## Neutral lipids and sphingolipids in human T-47D breast cancer cells after 7 days of palbociclib versus DMSO

T-47D cells are a human estrogen receptor-positive breast cancer line. They were treated with the CDK4/6 inhibitor palbociclib (200 nM) or DMSO vehicle for 7 days, with one passage during treatment. Lipid extracts were analysed by direct-infusion shotgun lipidomics covering triacylglycerols, diacylglycerols, cholesteryl esters and ceramide-based sphingolipids. CDK4/6 inhibitors arrest cells in G1 and are used with endocrine therapy for this type of breast cancer.

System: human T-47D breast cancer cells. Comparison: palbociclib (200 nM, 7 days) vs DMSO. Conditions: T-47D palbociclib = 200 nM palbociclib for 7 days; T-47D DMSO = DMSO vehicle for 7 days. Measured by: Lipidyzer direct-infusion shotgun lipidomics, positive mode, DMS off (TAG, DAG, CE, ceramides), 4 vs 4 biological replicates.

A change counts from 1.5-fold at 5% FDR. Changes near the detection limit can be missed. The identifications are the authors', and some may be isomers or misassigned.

Of 458 compounds tested, 56 were higher and 54 lower in “T-47D palbociclib” than in “T-47D DMSO”.

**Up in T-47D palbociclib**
- CE 22:4 — 3.7×
- CE 20:2 — 3.3×
- CE 22:5 — 3×
- CE 18:1 — 2.9×
- CE 15:0 — 2.8×
- CE 20:1 — 2.7×
- CE 18:0 — 2.7×
- CE 20:3 — 2.7×
- Hex2Cer 24:1 — 2.5×
- HexCer 18:1;O2/20:0 — 2.3×
- CE 22:1 — 2.3×
- Cer 18:1;O2/20:0 — 2.1×
- Hex2Cer 24:0 — 2×
- TG 20:4_35:1 — 2×
- CE 20:0 — 2×
- CE 16:0 — 2×
- CE 16:1 — 1.9×
- CE 20:5 — 1.9×
- TG 22:4_32:0 — 1.9×
- TG 22:4_34:0 — 1.9×
- CE 24:1 — 1.9×
- CE 22:2 — 1.8×
- DG 20:0_20:0 — 1.8×
- TG 20:4_33:0 — 1.8×
- CE 14:0 — 1.8×
- Hex2Cer 16:0 — 1.8×
- TG 20:4_31:0 — 1.8×
- TG 22:4_34:1 — 1.8×
- TG 22:5_34:1 — 1.7×
- TG 16:0_38:5 — 1.7×
- TG 22:5_32:0 — 1.7×
- TG 17:0_36:4 — 1.7×
- TG 16:0_37:4 — 1.7×
- TG 22:4_36:2 — 1.7×
- TG 22:4_34:2 — 1.7×
- TG 22:5_34:0 — 1.7×
- TG 20:4_34:0 — 1.7×
- TG 22:5_36:2 — 1.7×
- TG 20:4_33:1 — 1.7×
- TG 16:0_38:4 — 1.7×
- TG 20:3_34:0 — 1.7×
- TG 18:1_38:4 — 1.7×
- TG 18:0_38:4 — 1.7×
- CE 14:1 — 1.6×
- TG 20:4_36:2 — 1.6×
- CE 24:0 — 1.6×
- TG 20:3_36:1 — 1.6×
- TG 20:4_36:0 — 1.6×
- TG 22:6_33:1 — 1.6×
- TG 20:4_36:1 — 1.6×
- TG 20:5_34:0 — 1.5×
- DG 18:1_22:4 — 1.5×
- TG 22:5_34:2 — 1.5×
- TG 22:4_30:0 — 1.5×
- TG 16:0_40:6 — 1.5×
- TG 17:0_36:3 — 1.5×

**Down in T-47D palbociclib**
- DG 14:0_14:0 — 3.4×
- TG 12:0_36:2 — 2×
- TG 16:0_40:1 — 1.9×
- DG 14:0_16:0 — 1.9×
- TG 14:0_28:0 — 1.9×
- TG 14:1_36:2 — 1.9×
- TG 12:0_32:1 — 1.8×
- TG 14:0_30:1 — 1.8×
- TG 12:0_34:2 — 1.8×
- TG 18:1_40:1 — 1.8×
- TG 20:1_30:0 — 1.7×
- TG 14:1_30:0 — 1.7×
- TG 14:1_34:2 — 1.7×
- TG 16:0_40:2 — 1.7×
- TG 18:1_30:1 — 1.7×
- TG 18:0_30:1 — 1.7×
- DG 14:0_16:1 — 1.7×
- TG 20:1_32:2 — 1.6×
- TG 12:0_34:1 — 1.6×
- TG 14:1_34:1 — 1.6×
- DG 16:0_16:0 — 1.6×
- TG 20:1_32:1 — 1.6×
- TG 16:1_30:1 — 1.6×
- TG 14:0_32:2 — 1.6×
- TG 14:0_32:1 — 1.6×
- TG 20:0_32:1 — 1.6×
- DG 14:0_18:1 — 1.6×
- TG 16:0_38:0 — 1.6×
- TG 16:0_30:1 — 1.6×
- TG 14:0_38:2 — 1.6×
- TG 14:1_32:1 — 1.6×
- TG 14:0_30:0 — 1.6×
- TG 12:0_36:1 — 1.6×
- DG 16:0_18:1 — 1.6×
- TG 18:1_40:2 — 1.6×
- TG 14:0_36:1 — 1.6×
- TG 16:1_30:0 — 1.6×
- TG 18:1_38:0 — 1.6×
- TG 14:0_34:2 — 1.6×
- DG 16:1_18:0 — 1.6×
- TG 12:0_30:0 — 1.5×
- TG 16:1_38:2 — 1.5×
- TG 16:0_32:2 — 1.5×
- TG 18:1_28:0 — 1.5×
- TG 16:1_32:1 — 1.5×
- TG 14:0_36:0 — 1.5×
- DG 16:0_18:0 — 1.5×
- TG 20:1_34:2 — 1.5×
- TG 16:0_38:1 — 1.5×
- DG 16:1_18:1 — 1.5×
- TG 12:0_34:0 — 1.5×
- TG 14:0_36:2 — 1.5×
- TG 16:0_28:0 — 1.5×
- TG 16:0_42:7 — 1.5×

Cholesteryl esters with many different acyl chains rise, and so do triacylglycerols carrying arachidonic (20:4), adrenic (22:4) or docosapentaenoic (22:5) acid. The falls are mostly triacylglycerols and diacylglycerols built from shorter saturated or monounsaturated chains such as 12:0, 14:0 and 14:1. Each triacylglycerol is named by one identified fatty acid plus the summed composition of the other two.